**Homo sapiens AFP Alpha-fetoprotein [P02771]**

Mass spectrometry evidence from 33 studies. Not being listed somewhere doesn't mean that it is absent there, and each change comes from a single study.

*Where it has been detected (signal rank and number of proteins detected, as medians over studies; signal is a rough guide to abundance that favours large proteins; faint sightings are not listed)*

- frontal lobe  rank 17 of 3000 (1 study)
- chorionic villus  rank 14 of 680 (1 study)
- amniotic fluid  rank 28 of 1700 (2 studies, 20 to 36)
- dorsal subventricular zone  rank 46 of 770 (1 study)
- cerebellar cortex  rank 50 of 790 (1 study)
- cerebellar white matter  rank 77 of 890 (1 study)
- cord blood plasma  rank 33 of 150 (1 study)
- lateral ganglionic eminence  rank 76 of 770 (1 study)
- spinal cord  rank 79 of 820 (1 study)
- subplate  rank 91 of 830 (1 study)
- medial ganglionic eminence  rank 120 of 760 (1 study)
- striatum  rank 140 of 840 (1 study)
- intermediate monocytes  rank 680 of 4100 (1 study)
- feces  rank 320 of 610 (1 study)
- Huh7 xenograft tumor (Homo sapiens with Mus musculus)  rank 1400 of 4400 (1 study)
- placenta  rank 1100 of 2100 (2 studies, 840 to 1300)
- ovarian carcinoma  rank 1600 of 4400 (1 study)
- cortical plate  rank 1200 of 2600 (1 study)
- decidua  rank 1200 of 1900 (1 study)
- placental villi (Homo sapiens with Zika virus)  rank 1600 of 3200 (1 study)
- skeletal muscle  rank 1700 of 3100 (2 studies, 280 to 3100)
- placental villi  rank 1800 of 3200 (1 study)
- CD4+CCR6- T cells  rank 3500 of 5000 (1 study)

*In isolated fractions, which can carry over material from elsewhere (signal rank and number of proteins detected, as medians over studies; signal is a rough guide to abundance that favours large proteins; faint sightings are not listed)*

- HepG2 cells, culture medium  rank 3 of 1100 (1 study)
- cord blood plasma, depleted of abundant proteins  rank 2 of 140 (1 study)
- amniotic fluid, depleted of abundant proteins (Homo sapiens with Human cytomegalovirus)  rank 14 of 960 (1 study)
- placenta, culture medium  rank 32 of 360 (1 study)
- neutrophils, cytosol  rank 89 of 450 (1 study)
- blood serum, depleted of abundant proteins  rank 130 of 900 (2 studies, 110 to 150)
- amniotic fluid, extracellular vesicles  rank 420 of 4100 (2 studies, 270 to 570)

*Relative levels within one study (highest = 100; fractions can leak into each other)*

- dorsal subventricular zone 100, cerebellar cortex 98, cerebral cortex 85, spinal cord 73, down to striatum 34

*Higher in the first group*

- myelomeningocele vs healthy fetuses, in amniotic fluid supernatant from human fetal pregnancies: 3.3-fold (n=18)
- biliary atresia vs healthy controls, in blood plasma of infants: 13-fold (n=9)
- preterm vs term birth, on day 1 of life, in circulating extracellular vesicles from blood plasma of preterm neonates vs circulating extracellular vesicles from blood plasma of term neonates: 9.2-fold (n=5)
- simvastatin (25 µM, 48 h) vs vehicle control, in human HepG2 cells: quantified only in simvastatin (n=3, technical repeats)

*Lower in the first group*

- about 26 weeks vs about 20 weeks of gestation, in albumin-depleted amniotic fluid from pregnant women: 2.5-fold (n=7)
- about 31-33 weeks vs about 20 weeks of gestation, in albumin-depleted amniotic fluid from pregnant women: 4.2-fold (n=7)
- term vs second trimester gestation, in extracellular vesicles isolated from human amniotic fluid: 22-fold (n=6)

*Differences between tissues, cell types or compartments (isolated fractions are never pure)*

- cortical plate vs ventricular zone, in microdissected layers of human developing neocortex: 2.2-fold higher (n=4, technical repeats)
- cultured fibroblasts vs cultured keratinocytes, in Homo sapiens: quantified only in keratinocytes (n=5)
- epithelium overlying fibroblastic foci vs IPF alveoli, in laser-capture microdissected formalin-fixed lung tissue from humans: 6-fold lower (n=11)